## Meiob (Meiosis-specific with OB domain-containing protein), Mus musculus

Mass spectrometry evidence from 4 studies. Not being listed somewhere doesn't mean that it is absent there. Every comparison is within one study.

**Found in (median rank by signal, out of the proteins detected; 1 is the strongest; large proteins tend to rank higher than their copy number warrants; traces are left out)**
testis; #4800 of 8400 (3 studies, 3200 to 5100)

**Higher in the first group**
zygotene vs leptotene spermatocytes — sorted male germ cells from mouse testis — 130x (n=3)

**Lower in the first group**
early diplotene vs late pachytene spermatocytes — sorted male germ cells from mouse testis — 16x (n=3)
Stra8-Cre Rnu11 (U11 snRNA) knockout vs control — testes of postnatal day 14 mice — 2.1x (n=3)